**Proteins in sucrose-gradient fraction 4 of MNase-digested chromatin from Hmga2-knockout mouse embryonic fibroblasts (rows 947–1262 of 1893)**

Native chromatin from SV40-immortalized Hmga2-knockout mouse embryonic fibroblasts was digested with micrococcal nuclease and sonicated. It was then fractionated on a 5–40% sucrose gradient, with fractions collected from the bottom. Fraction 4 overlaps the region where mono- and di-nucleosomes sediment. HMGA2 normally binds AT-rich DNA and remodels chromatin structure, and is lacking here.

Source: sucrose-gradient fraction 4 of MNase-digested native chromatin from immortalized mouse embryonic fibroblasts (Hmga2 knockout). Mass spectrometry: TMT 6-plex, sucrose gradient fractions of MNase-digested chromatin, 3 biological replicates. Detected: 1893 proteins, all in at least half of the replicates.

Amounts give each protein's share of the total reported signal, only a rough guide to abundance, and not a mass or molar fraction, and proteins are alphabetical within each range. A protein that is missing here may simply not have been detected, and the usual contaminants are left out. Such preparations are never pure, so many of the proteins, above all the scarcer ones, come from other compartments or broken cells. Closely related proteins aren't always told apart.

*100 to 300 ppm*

| gene name | accession | description | known location |
| --- | --- | --- | --- |
| Acadm | P45952 | Medium-chain specific acyl-CoA dehydrogenase, mitochondrial | mitochondrion |
| Afdn | Q9QZQ1 | Afadin | cell junction and adherens junction |
| Ago2 | Q8CJG0 | Protein argonaute-2 | cytoplasm and p-body |
| Anxa7 | Q07076 | Annexin A7 |  |
| Arcn1 | Q5XJY5 | Coatomer subunit delta | cytoplasm and Golgi |
| Atp2b1 | G5E829 | Plasma membrane calcium-transporting ATPase 1 | cell membrane and basolateral cell membrane |
| Atp5if1 | O35143 | ATPase inhibitor, mitochondrial | mitochondrion |
| Atp5pb | Q9CQQ7 | ATP synthase peripheral stalk subunit b, mitochondrial | mitochondrion |
| Baiap2 | Q8BKX1 | BAR/IMD domain-containing adapter protein 2 | cytoplasm and membrane |
| Bgn | P28653 | Biglycan | secreted and extracellular space |
| Bud23 | Q9CY21 | 18S rRNA (guanine-N(7))-methyltransferase | nucleus and nucleoplasm |
| Bzw2 | Q91VK1 | eIF5-mimic protein 1 | cytoplasm |
| Calu | O35887 | Calumenin | endoplasmic reticulum and Golgi |
| Ccnt1 | Q9QWV9 | Cyclin-T1 | nucleus |
| Cdkn2a | Q64364 | Tumor suppressor ARF | nucleus and nucleolus |
| Champ1 | Q8K327 | Chromosome alignment-maintaining phosphoprotein 1 | nucleus and chromosome |
| Clta | O08585 | Clathrin light chain A | cytoplasmic vesicle membrane and membrane |
| Cnot1 | Q6ZQ08 | CCR4-NOT transcription complex subunit 1 | cytoplasm and p-body |
| Coch | Q62507 | Cochlin | secreted and extracellular space |
| Col3a1 | P08121 | Collagen alpha-1(III) chain | secreted and extracellular space |
| Cox6b1 | P56391 | Cytochrome c oxidase subunit 6B1 | mitochondrion |
| Cpsf4 | Q8BQZ5 | Cleavage and polyadenylation specificity factor subunit 4 | nucleus |
| Crtap | Q9CYD3 | Cartilage-associated protein | secreted and extracellular space |
| Dapk3 | O54784 | Death-associated protein kinase 3 | nucleus and pml body |
| Ddx27 | Q921N6 | Probable ATP-dependent RNA helicase DDX27 | nucleus and nucleolus |
| Ddx47 | Q9CWX9 | Probable ATP-dependent RNA helicase DDX47 | nucleus and nucleolus |
| Dhrs4 | Q99LB2 | Dehydrogenase/reductase SDR family member 4 | peroxisome |
| Diaph3 | Q9Z207 | Protein diaphanous homolog 3 | cytoplasm and nucleus |
| Dnttip1 | Q99LB0 | Deoxynucleotidyltransferase terminal-interacting protein 1 | nucleus |
| Dnttip2 | Q8R2M2 | Deoxynucleotidyltransferase terminal-interacting protein 2 | nucleus and nucleolus |
| Dpysl3 | Q62188 | Dihydropyrimidinase-related protein 3 | cytoplasm and cell projection |
| Drap1 | Q9D6N5 | Dr1-associated corepressor | nucleus |
| Dynlt1 | P51807 | Dynein light chain Tctex-type 1 | Golgi and cytoplasm |
| Eno1 | P17182 | Alpha-enolase | cytoplasm and cell membrane |
| Erp44 | Q9D1Q6 | Endoplasmic reticulum resident protein 44 | endoplasmic reticulum |
| Esf1 | Q3V1V3 | ESF1 homolog | nucleus and nucleolus |
| Fam50a/Fam50b | Q9WV03 | Protein FAM50A | nucleus |
| Fez2 | Q6TYB5 | Fasciculation and elongation protein zeta-2 |  |
| Fh | P97807 | Fumarate hydratase, mitochondrial | mitochondrion and cytoplasm |
| Fnbp1l | Q8K012 | Formin-binding protein 1-like | cytoplasm and cytoskeleton |
| Gnas | P63094 | Guanine nucleotide-binding protein G(s) subunit alpha isoforms short | cell membrane |
| Gtf2b | P62915 | Transcription initiation factor IIB | nucleus and chromosome |
| Gtf2f2 | Q8R0A0 | General transcription factor IIF subunit 2 | nucleus |
| H2bc4/H2bc9/H2bc18/… | Q6ZWY9 | Histone H2B type 1-C/E/G | nucleus and chromosome |
| Hadhb | Q99JY0 | Trifunctional enzyme subunit beta, mitochondrial | mitochondrion and endoplasmic reticulum |
| Hmox2 | O70252 | Heme oxygenase 2 | microsome membrane and endoplasmic reticulum |
| Hnrnpul1 | Q8VDM6 | Heterogeneous nuclear ribonucleoprotein U-like protein 1 | nucleus |
| Hspa14 | Q99M31 | Heat shock 70 kDa protein 14 | cytoplasm and cytosol |
| Ifi204 | P0DOV2 | Interferon-activable protein 204 | nucleus and nucleolus |
| Ipo5 | Q8BKC5 | Importin-5 | cytoplasm and nucleus |
| Itga6 | Q61739 | Integrin alpha-6 | cell membrane |
| Itgav | P43406 | Integrin alpha-V | cell membrane and cell junction |
| Jmjd1c | Q69ZK6 | Probable JmjC domain-containing histone demethylation protein 2C | nucleus |
| Kras/Hras | P32883 | GTPase KRas | cell membrane and endomembrane system |
| Lasp1 | Q61792 | LIM and SH3 domain protein 1 | cytoplasm and cell cortex |
| Luc7l | Q9CYI4 | Putative RNA-binding protein Luc7-like 1 |  |
| Luzp1 | Q8R4U7 | Leucine zipper protein 1 | cytoplasm and cytoskeleton |
| Mapk1 | P63085 | Mitogen-activated protein kinase 1 | cytoplasm and cytoskeleton |
| Maz | P56671 | Myc-associated zinc finger protein | nucleus |
| Mbnl1 | Q9JKP5 | Muscleblind-like protein 1 | nucleus and cytoplasm |
| Mcts1 | Q9DB27 | Malignant T-cell-amplified sequence 1 | cytoplasm |
| Naa50 | Q6PGB6 | N-alpha-acetyltransferase 50 | cytoplasm and nucleus |
| Nars1 | Q8BP47 | Asparagine--tRNA ligase, cytoplasmic | cytoplasm |
| Ndufa4 | Q62425 | Cytochrome c oxidase subunit NDUFA4 | mitochondrion |
| Nelfa | Q8BG30 | Negative elongation factor A | nucleus |
| Niban2 | Q8R1F1 | Protein Niban 2 | cytoplasm and cytosol |
| Nolc1 | E9Q5C9 | Nucleolar and coiled-body phosphoprotein 1 | nucleus and nucleolus |
| Nop9 | Q8BMC4 | Nucleolar protein 9 |  |
| Nsf | P46460 | Vesicle-fusing ATPase | cytoplasm |
| Nsmce1 | Q9D720 | Non-structural maintenance of chromosomes element 1 homolog | nucleus and chromosome |
| Nsmce2 | Q91VT1 | E3 SUMO-protein ligase NSE2 | nucleus and chromosome |
| Nt5dc3 | Q3UHB1 | 5'-nucleotidase domain-containing protein 3 |  |
| Ola1 | Q9CZ30 | Obg-like ATPase 1 | cytoplasm and nucleus |
| Parp3 | Q3ULW8 | Protein mono-ADP-ribosyltransferase PARP3 | nucleus and chromosome |
| Pbrm1 | Q8BSQ9 | Protein polybromo-1 | nucleus |
| Pclaf | Q9CQX4 | PCNA-associated factor | nucleus and cytoplasm |
| Pdha1 | P35486 | Pyruvate dehydrogenase E1 component subunit alpha, somatic form, mitochondrial | mitochondrion |
| Pdhb | Q9D051 | Pyruvate dehydrogenase E1 component subunit beta, mitochondrial | mitochondrion |
| Pdk3 | Q922H2 | [Pyruvate dehydrogenase (acetyl-transferring)] kinase isozyme 3, mitochondrial | mitochondrion |
| Phb2 | O35129 | Prohibitin-2 | mitochondrion and cytoplasm |
| Pmf1 | Q9CPV5 | Polyamine-modulated factor 1 | nucleus and chromosome |
| Poldip3 | Q8BG81 | Polymerase delta-interacting protein 3 | nucleus and cytoplasm |
| Ppil1 | Q9D0W5 | Peptidyl-prolyl cis-trans isomerase-like 1 | nucleus |
| Ppp2ca/Ppp2cb | P63330 | Serine/threonine-protein phosphatase 2A catalytic subunit alpha isoform | cytoplasm and nucleus |
| Prdm10 | Q3UTQ7 | PR domain zinc finger protein 10 | nucleus |
| Prdx2 | Q61171 | Peroxiredoxin-2 | cytoplasm |
| Prpf31 | Q8CCF0 | U4/U6 small nuclear ribonucleoprotein Prp31 | nucleus and cajal body |
| Psmd11 | Q8BG32 | 26S proteasome non-ATPase regulatory subunit 11 |  |
| Psmd14 | O35593 | 26S proteasome non-ATPase regulatory subunit 14 |  |
| Psmd6 | Q99JI4 | 26S proteasome non-ATPase regulatory subunit 6 |  |
| Ptk7 | Q8BKG3 | Inactive tyrosine-protein kinase 7 | membrane and cell junction |
| Qki | Q9QYS9 | KH domain-containing RNA-binding protein QKI | cytoplasm and nucleus |
| Rab31 | Q921E2 | Ras-related protein Rab-31 | early endosome and Golgi |
| Rab8a | P55258 | Ras-related protein Rab-8A | cell membrane and Golgi |
| Rac1/Rac2/Rac3 | P63001 | Ras-related C3 botulinum toxin substrate 1 | cell membrane and melanosome |
| Rad51ap1 | Q8C551 | RAD51-associated protein 1 | chromosome and nucleus |
| Rbfox2/Rbfox1 | Q8BP71 | RNA binding protein fox-1 homolog 2 | nucleus and cytoplasm |
| Rbm27 | Q5SFM8 | RNA-binding protein 27 | cytoplasm and nucleus |
| Rbm42 | Q91V81 | RNA-binding protein 42 | nucleus and cytoplasm |
| Rbx1 | P62878 | E3 ubiquitin-protein ligase RBX1 | cytoplasm and nucleus |
| Rpl18a | P62717 | Large ribosomal subunit protein eL20 | cytoplasm |
| Rpl22l1 | Q9D7S7 | Ribosomal protein eL22-like 1 |  |
| Rpl32 | P62911 | Large ribosomal subunit protein eL32 | cytoplasm |
| Rpl36 | P47964 | Large ribosomal subunit protein eL36 | cytoplasm and cytosol |
| Scamp3 | O35609 | Secretory carrier-associated membrane protein 3 | membrane |
| Scfd1 | Q8BRF7 | Sec1 family domain-containing protein 1 | cytoplasm and endoplasmic reticulum |
| Sdha | Q8K2B3 | Succinate dehydrogenase [ubiquinone] flavoprotein subunit, mitochondrial | mitochondrion |
| Sec23b | Q9D662 | Protein transport protein Sec23B | cytoplasmic vesicle and copii-coated vesicle membrane |
| Seh1l | Q8R2U0 | Nucleoporin SEH1 | chromosome and centromere |
| Serf2/Serf1 | P84102 | Small EDRK-rich factor 2 |  |
| Setd3 | Q91WC0 | Actin-histidine N-methyltransferase | cytoplasm and nucleus |
| Skic3 | F8VPK0 | Superkiller complex protein 3 | cytoplasm and nucleus |
| Skic8 | Q9ERF3 | Superkiller complex protein 8 | nucleus and cytoplasm |
| Sltm | Q8CH25 | SAFB-like transcription modulator | nucleus |
| Snx3 | O70492 | Sorting nexin-3 | early endosome and cytoplasmic vesicle |
| Spindoc | Q05AH6 | Spindlin interactor and repressor of chromatin-binding protein | nucleus and chromosome |
| Srp14 | P16254 | Signal recognition particle 14 kDa protein | cytoplasm |
| Ssbp3 | Q9D032 | Single-stranded DNA-binding protein 3 | nucleus |
| Ssr1 | Q9CY50 | Translocon-associated protein subunit alpha | endoplasmic reticulum |
| Stip1 | Q60864 | Stress-induced-phosphoprotein 1 | cytoplasm and nucleus |
| Stk10 | O55098 | Serine/threonine-protein kinase 10 | cell membrane |
| Stx12 | Q9ER00 | Syntaxin-12 | endosome membrane and Golgi |
| Surf4 | Q64310 | Surfeit locus protein 4 | endoplasmic reticulum and Golgi |
| Suz12 | Q80U70 | Polycomb protein Suz12 | nucleus and chromosome |
| Tbc1d10b | Q8BHL3 | TBC1 domain family member 10B | cytoplasm |
| Tbl3 | Q8C4J7 | Transducin beta-like protein 3 | nucleus and nucleolus |
| Terf2 | O35144 | Telomeric repeat-binding factor 2 | nucleus and chromosome |
| Tial1 | P70318 | Nucleolysin TIAR | nucleus and cytoplasm |
| Tlk2 | O55047 | Serine/threonine-protein kinase tousled-like 2 | nucleus and nucleoplasm |
| Tma7 | Q8K003 | Translation machinery-associated protein 7 |  |
| Ttf2 | Q5NC05 | Transcription termination factor 2 | cytoplasm and nucleus |
| Vamp3 | P63024 | Vesicle-associated membrane protein 3 | early endosome membrane and recycling endosome membrane |
| Virma | A2AIV2 | Protein virilizer homolog | nucleus and nucleoplasm |
| Vps25 | Q9CQ80 | Vacuolar protein-sorting-associated protein 25 | cytoplasm and endosome membrane |
| Vps50 | Q8CI71 | Syndetin | recycling endosome and membrane |
| Vps53 | Q8CCB4 | Vacuolar protein sorting-associated protein 53 homolog | Golgi and endosome membrane |
| Vwa5a | Q99KC8 | von Willebrand factor A domain-containing protein 5A |  |
| Wdr12 | Q9JJA4 | Ribosome biogenesis protein WDR12 | nucleus and nucleolus |
| Wdr18 | Q4VBE8 | WD repeat-containing protein 18 | nucleus and nucleolus |
| Wdr37 | Q8CBE3 | WD repeat-containing protein 37 | cytoplasm and nucleus |
| Ywhag | P61982 | 14-3-3 protein gamma | cytoplasm and cytosol |
| Zfp384 | E9QAR6 | Zinc finger protein 384 |  |
| Znf148 | Q61624 | Zinc finger protein 148 | nucleus |
| Znf638 | Q61464 | Zinc finger protein 638 | nucleus |

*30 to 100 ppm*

| gene | accession | description | known location |
| --- | --- | --- | --- |
| Abcf1 | Q6P542 | ATP-binding cassette sub-family F member 1 | cytoplasm and nucleus |
| Abt1 | Q9QYL7 | Activator of basal transcription 1 | nucleus and nucleolus |
| Agps | Q8C0I1 | Alkyldihydroxyacetonephosphate synthase, peroxisomal | peroxisome |
| Anapc5 | Q8BTZ4 | Anaphase-promoting complex subunit 5 | nucleus and cytoplasm |
| Ap1b1 | O35643 | AP-1 complex subunit beta-1 | cytoplasmic vesicle and clathrin-coated vesicle membrane |
| Arfgap2 | Q99K28 | ADP-ribosylation factor GTPase-activating protein 2 | cytoplasm and Golgi |
| Arhgap17 | Q3UIA2 | Rho GTPase-activating protein 17 | membrane and cytoplasm |
| Asph | Q8BSY0 | Aspartyl/asparaginyl beta-hydroxylase | endoplasmic reticulum and sarcoplasmic reticulum membrane |
| Atp5me | Q06185 | ATP synthase F(0) complex subunit e, mitochondrial | mitochondrion |
| Atp6v0a1 | Q9Z1G4 | V-type proton ATPase 116 kDa subunit a 1 | cytoplasmic vesicle and clathrin-coated vesicle membrane |
| B2m | P01887 | Beta-2-microglobulin | secreted |
| Brip1 | Q5SXJ3 | Fanconi anemia group J protein homolog | nucleus and cytoplasm |
| Bst2 | Q8R2Q8 | Bone marrow stromal antigen 2 | Golgi and cell membrane |
| Camsap1 | A2AHC3 | Calmodulin-regulated spectrin-associated protein 1 | cytoplasm and cytoskeleton |
| Cask | O70589 | Peripheral plasma membrane protein CASK | nucleus and cytoplasm |
| Cast | P51125 | Calpastatin |  |
| Cat | P24270 | Catalase | peroxisome |
| Cbx1 | P83917 | Chromobox protein homolog 1 | nucleus |
| Ccna2 | P51943 | Cyclin-A2 | nucleus and cytoplasm |
| Cd47 | Q61735 | Leukocyte surface antigen CD47 | cell membrane |
| Cdc42bpb | Q7TT50 | Serine/threonine-protein kinase MRCK beta | cytoplasm and cell membrane |
| Cdc73 | Q8JZM7 | Parafibromin | nucleus |
| Cdk11b | P24788 | Cyclin-dependent kinase 11B |  |
| Cdv3 | Q4VAA2 | Protein CDV3 | cytoplasm |
| Chmp1b2/Chmp1b1 | Q9CQD4 | Charged multivesicular body protein 1B2 | cytoplasm and cytosol |
| Cisd1 | Q91WS0 | CDGSH iron-sulfur domain-containing protein 1 | mitochondrion |
| Ckap2 | Q3V1H1 | Cytoskeleton-associated protein 2 | cytoplasm and cytoskeleton |
| Cmtr1 | Q9DBC3 | Cap-specific mRNA (nucleoside-2'-O-)-methyltransferase 1 | nucleus |
| Cnbp | P53996 | CCHC-type zinc finger nucleic acid binding protein | nucleus and cytoplasm |
| Col6a2 | Q02788 | Collagen alpha-2(VI) chain | secreted and extracellular space |
| Copz1 | P61924 | Coatomer subunit zeta-1 | cytoplasm and Golgi |
| COX2 | Q7JD03 | Cytochrome c oxidase subunit 2 |  |
| Cox5a | P12787 | Cytochrome c oxidase subunit 5A, mitochondrial | mitochondrion |
| Csrp2 | P97314 | Cysteine and glycine-rich protein 2 | nucleus |
| Cttn | Q60598 | Src substrate cortactin | cytoplasm and cytoskeleton |
| Cyp51a1 | Q8K0C4 | Lanosterol 14-alpha demethylase | endoplasmic reticulum and microsome membrane |
| Ddx18 | Q8K363 | ATP-dependent RNA helicase DDX18 | nucleus and nucleolus |
| Ddx50 | Q99MJ9 | ATP-dependent RNA helicase DDX50 | nucleus and nucleolus |
| Dhx8 | A2A4P0 | ATP-dependent RNA helicase DHX8 | nucleus |
| Diaph2 | O70566 | Protein diaphanous homolog 2 |  |
| Dnajc10 | Q9DC23 | DnaJ homolog subfamily C member 10 | endoplasmic reticulum |
| Drosha | Q5HZJ0 | Ribonuclease 3 | nucleus and nucleolus |
| Ech1 | O35459 | Delta(3,5)-Delta(2,4)-dienoyl-CoA isomerase, mitochondrial | mitochondrion and peroxisome |
| Eif3f | Q9DCH4 | Eukaryotic translation initiation factor 3 subunit F | cytoplasm |
| Eif3j1/Eif3j2 | Q3UGC7 | Eukaryotic translation initiation factor 3 subunit J-A | cytoplasm |
| Eif3l | Q8QZY1 | Eukaryotic translation initiation factor 3 subunit L | cytoplasm |
| Elob | P62869 | Elongin-B | nucleus |
| Eloc | P83940 | Elongin-C | nucleus |
| Etfb | Q9DCW4 | Electron transfer flavoprotein subunit beta | mitochondrion |
| Exosc5 | Q9CRA8 | Exosome complex component RRP46 | nucleus and nucleolus |
| Exosc6 | Q8BTW3 | Exosome complex component MTR3 | cytoplasm and nucleus |
| Fads1 | Q920L1 | Acyl-CoA (8-3)-desaturase | endoplasmic reticulum and mitochondrion |
| Fam98b | Q80VD1 | Protein FAM98B | nucleus and cytoplasm |
| Fkbp7 | O54998 | Peptidyl-prolyl cis-trans isomerase FKBP7 | endoplasmic reticulum |
| Foxk1 | P42128 | Forkhead box protein K1 | nucleus and cytoplasm |
| Glyr1 | Q922P9 | Cytokine-like nuclear factor N-PAC | nucleus and chromosome |
| Gng5 | Q80SZ7 | Guanine nucleotide-binding protein G(I)/G(S)/G(O) subunit gamma-5 | cell membrane |
| Gorasp2 | Q99JX3 | Golgi reassembly-stacking protein 2 | Golgi and endoplasmic reticulum |
| Gpc4 | P51655 | Glypican-4 | cell membrane and secreted |
| Gtf3c2 | Q8BL74 | General transcription factor 3C polypeptide 2 | nucleus |
| Haus2 | Q9CQS9 | HAUS augmin-like complex subunit 2 | cytoplasm and cytoskeleton |
| Haus5 | Q9D786 | HAUS augmin-like complex subunit 5 | cytoplasm and cytoskeleton |
| Haus8 | Q99L00 | HAUS augmin-like complex subunit 8 | cytoplasm and cytoskeleton |
| Hpcal1 | P62748 | Hippocalcin-like protein 1 | membrane |
| Htatsf1 | Q8BGC0 | 17S U2 SnRNP complex component HTATSF1 | nucleus and chromosome |
| IntS13 | Q8QZV7 | Integrator complex subunit 13 | nucleus and cytoplasm |
| Isy1 | Q69ZQ2 | Pre-mRNA-splicing factor ISY1 homolog | nucleus |
| Jup | Q02257 | Junction plakoglobin | cell junction and adherens junction |
| Kdm1b | Q8CIG3 | Lysine-specific histone demethylase 1B | nucleus and chromosome |
| Kif11 | Q6P9P6 | Kinesin-like protein KIF11 | cytoplasm and cytoskeleton |
| Lamb1 | P02469 | Laminin subunit beta-1 | secreted and extracellular space |
| Lamtor3 | O88653 | Ragulator complex protein LAMTOR3 | late endosome membrane |
| Larp4b | Q6A0A2 | La-related protein 4B | cytoplasm and cytosol |
| Lnpep | Q8C129 | Leucyl-cystinyl aminopeptidase | cell membrane and endomembrane system |
| Lsm2 | O35900 | U6 snRNA-associated Sm-like protein LSm2 | nucleus |
| Lsm8 | Q6ZWM4 | U6 snRNA-associated Sm-like protein LSm8 | nucleus |
| Maoa | Q64133 | Amine oxidase [flavin-containing] A | mitochondrion |
| Map4k5 | Q8BPM2 | Mitogen-activated protein kinase kinase kinase kinase 5 | cytoplasm |
| Map6 | Q7TSJ2 | Microtubule-associated protein 6 | cytoplasm and cytoskeleton |
| Mpg | Q04841 | DNA-3-methyladenine glycosylase | cytoplasm and mitochondrion |
| Mprip | P97434 | Myosin phosphatase Rho-interacting protein | cytoplasm and cytoskeleton |
| Mtdh | Q80WJ7 | Protein LYRIC | endoplasmic reticulum and nucleus |
| Mvb12a | Q78HU3 | Multivesicular body subunit 12A | cytoplasm and cytoskeleton |
| Nelfe | P19426 | Negative elongation factor E | nucleus and chromosome |
| Nhp2 | Q9CRB2 | H/ACA ribonucleoprotein complex subunit 2 | nucleus and nucleolus |
| Nid2 | O88322 | Nidogen-2 | secreted and extracellular space |
| Nsl1 | Q8K305 | Kinetochore-associated protein NSL1 homolog | nucleus and chromosome |
| Nup37 | Q9CWU9 | Nucleoporin Nup37 | chromosome and centromere |
| Osbpl11 | Q8CI95 | Oxysterol-binding protein-related protein 11 | late endosome membrane and Golgi |
| Pacs1 | Q8K212 | Phosphofurin acidic cluster sorting protein 1 | Golgi |
| Pak2 | Q8CIN4 | Serine/threonine-protein kinase PAK 2 | cytoplasm and nucleus |
| Palld | Q9ET54 | Palladin | cytoplasm and cytoskeleton |
| Pcgf2 | P23798 | Polycomb group RING finger protein 2 | nucleus |
| Pgrmc1 | O55022 | Membrane-associated progesterone receptor component 1 | microsome membrane and endoplasmic reticulum |
| Phc2 | Q9QWH1 | Polyhomeotic-like protein 2 | nucleus |
| Pkn2 | Q8BWW9 | Serine/threonine-protein kinase N2 | cytoplasm and nucleus |
| Poglut1 | Q8BYB9 | Protein O-glucosyltransferase 1 | endoplasmic reticulum |
| Pogz | Q8BZH4 | Pogo transposable element with ZNF domain | nucleus and chromosome |
| Pold2 | O35654 | DNA polymerase delta subunit 2 | nucleus |
| Ppp1cc | P63087 | Serine/threonine-protein phosphatase PP1-gamma catalytic subunit | cytoplasm and nucleus |
| Pqbp1 | Q91VJ5 | Polyglutamine-binding protein 1 | nucleus and cytoplasmic granule |
| Praf2 | Q9JIG8 | PRA1 family protein 2 | endosome membrane |
| Psmc3ip | O35047 | Homologous-pairing protein 2 homolog | nucleus |
| Psmc6 | P62334 | 26S proteasome regulatory subunit 10B | cytoplasm and nucleus |
| Psmd13 | Q9WVJ2 | 26S proteasome non-ATPase regulatory subunit 13 |  |
| Ptbp3 | Q8BHD7 | Polypyrimidine tract-binding protein 3 |  |
| Pttg1 | Q9CQJ7 | Securin | cytoplasm and nucleus |
| Pum2 | Q80U58 | Pumilio homolog 2 | cytoplasm and cytoplasmic granule |
| Pycr1 | Q922W5 | Pyrroline-5-carboxylate reductase 1, mitochondrial | mitochondrion |
| Rab10 | P61027 | Ras-related protein Rab-10 | cytoplasmic vesicle membrane and Golgi |
| Rab5c/Rab5b | P35278 | Ras-related protein Rab-5C | cell membrane and early endosome membrane |
| Rala | P63321 | Ras-related protein Ral-A | cell membrane and cleavage furrow |
| Rasa3 | Q60790 | Ras GTPase-activating protein 3 |  |
| Raver1 | Q9CW46 | Ribonucleoprotein PTB-binding 1 | nucleus and cytoplasm |
| Rbm26 | Q6NZN0 | RNA-binding protein 26 |  |
| Rbms2 | Q8VC70 | RNA-binding motif, single-stranded-interacting protein 2 | nucleus |
| Rer1 | Q9CQU3 | Protein RER1 | Golgi |
| Rif1 | Q6PR54 | Telomere-associated protein RIF1 | nucleus and chromosome |
| Riox2 | Q8CD15 | Ribosomal oxygenase 2 | nucleus and nucleolus |
| Rpa3 | Q9CQ71 | Replication protein A 14 kDa subunit | nucleus |
| Rpl28 | P41105 | Large ribosomal subunit protein eL28 | cytoplasm |
| Rpl37a | P61514 | Large ribosomal subunit protein eL43 | cytoplasm |
| Rprd1b | Q9CSU0 | Regulation of nuclear pre-mRNA domain-containing protein 1B | nucleus |
| Rrp15 | Q9CYX7 | RRP15-like protein |  |
| Rtn1 | Q8K0T0 | Reticulon-1 | endoplasmic reticulum and Golgi |
| Rtn3 | Q9ES97 | Reticulon-3 | endoplasmic reticulum and Golgi |
| S100a6 | P14069 | Protein S100-A6 | nucleus and cytoplasm |
| Sart1 | Q9Z315 | U4/U6.U5 tri-snRNP-associated protein 1 | nucleus |
| Septin5 | Q9Z2Q6 | Septin-5 | cytoplasm and cytoskeleton |
| Septin6 | Q9R1T4 | Septin-6 | cytoplasm and cytoskeleton |
| Skic2 | Q6NZR5 | Superkiller complex protein 2 | nucleus and cytoplasm |
| Slc38a2 | Q8CFE6 | Sodium-coupled neutral amino acid symporter 2 | cell membrane |
| Smad5/Smad1 | P97454 | Mothers against decapentaplegic homolog 5 | cytoplasm and nucleus |
| Snf8 | Q9CZ28 | Vacuolar-sorting protein SNF8 | cytoplasm and endosome membrane |
| Sorcs2 | Q9EPR5 | VPS10 domain-containing receptor SorCS2 | cell membrane and cell projection |
| Sparc | P07214 | SPARC | secreted and extracellular space |
| Spats2 | Q8K1N4 | Spermatogenesis-associated serine-rich protein 2 | cytoplasm |
| Srek1 | Q8BZX4 | Splicing regulatory glutamine/lysine-rich protein 1 | nucleus |
| Srp72 | E9Q740 | Signal recognition particle subunit SRP72 |  |
| Srpk2 | O54781 | SRSF protein kinase 2 | cytoplasm and nucleus |
| Srprb | P47758 | Signal recognition particle receptor subunit beta | endoplasmic reticulum |
| Srsf2 | Q62093 | Serine/arginine-rich splicing factor 2 | nucleus and nucleoplasm |
| Ss18 | Q62280 | Protein SSXT | nucleus |
| Stxbp1 | O08599 | Syntaxin-binding protein 1 | cytoplasm and cytosol |
| Sub1 | P11031 | Activated RNA polymerase II transcriptional coactivator p15 | nucleus |
| Tcirg1 | Q9JL12 | V-type proton ATPase subunit a |  |
| Tdp1 | Q8BJ37 | Tyrosyl-DNA phosphodiesterase 1 | nucleus and cytoplasm |
| Terf2ip | Q91VL8 | Telomeric repeat-binding factor 2-interacting protein 1 | nucleus and cytoplasm |
| Tex30 | Q3TUU5 | Testis-expressed protein 30 |  |
| Tjp2 | Q9Z0U1 | Tight junction protein 2 | cell junction and adherens junction |
| Tkt | P40142 | Transketolase |  |
| Tm9sf4 | Q8BH24 | Transmembrane 9 superfamily member 4 | membrane and Golgi |
| Tmem109 | Q3UBX0 | Voltage-gated monoatomic cation channel TMEM109 | nucleus and endoplasmic reticulum |
| Tmx3 | Q8BXZ1 | Protein disulfide-isomerase TMX3 | endoplasmic reticulum |
| Tomm22 | Q9CPQ3 | Mitochondrial import receptor subunit TOM22 homolog | mitochondrion |
| Tpt1 | P63028 | Translationally-controlled tumor protein | cytoplasm |
| Tufm | Q8BFR5 | Elongation factor Tu, mitochondrial | mitochondrion |
| Utp4 | Q8R2N2 | U3 small nucleolar RNA-associated protein 4 homolog | nucleus and nucleolus |
| Vamp7 | P70280 | Vesicle-associated membrane protein 7 | cytoplasmic vesicle and secretory vesicle membrane |
| Vamp8 | O70404 | Vesicle-associated membrane protein 8 | lysosome and late endosome membrane |
| Vapb | Q9QY76 | Vesicle-associated membrane protein-associated protein B | endoplasmic reticulum |
| Vcam1 | P29533 | Vascular cell adhesion protein 1 | cell membrane and secreted |
| Vps36 | Q91XD6 | Vacuolar protein-sorting-associated protein 36 | cytoplasm and endosome |
| Vps45 | P97390 | Vacuolar protein sorting-associated protein 45 | Golgi and endosome membrane |
| Washc4 | Q3UMB9 | WASH complex subunit 4 | early endosome |
| Wbp11 | Q923D5 | WW domain-binding protein 11 | nucleus and cytoplasm |
| Wdr43 | Q6ZQL4 | WD repeat-containing protein 43 | nucleus and nucleolus |
| Wdr48 | Q8BH57 | WD repeat-containing protein 48 | nucleus and cytoplasm |
| Wdr75 | Q3U821 | WD repeat-containing protein 75 | nucleus and nucleolus |
| Yy1/Yy2 | Q00899 | Transcriptional repressor protein YY1 | nucleus and cytoplasm |
| Zc3hav1 | Q3UPF5 | Zinc finger CCCH-type antiviral protein 1 | cytoplasm and nucleus |
| Zmpste24 | Q80W54 | CAAX prenyl protease 1 homolog | endoplasmic reticulum and nucleus |